## Equus caballus TIMM8B, translocase of inner mitochondrial membrane 8 homolog B (yeast)

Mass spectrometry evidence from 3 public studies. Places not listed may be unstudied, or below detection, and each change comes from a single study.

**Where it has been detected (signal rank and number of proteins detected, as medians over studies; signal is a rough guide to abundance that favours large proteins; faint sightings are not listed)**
* left ventricle [no. 1300 of 3600 (2 studies, 1200 to 1400)]
* left atrium [no. 1300 of 3100 (3 studies, 1300 to 1500)]
* right ventricle [no. 1700 of 4600 (1 study)]
* right atrium [no. 1600 of 3900 (2 studies, 1400 to 1800)]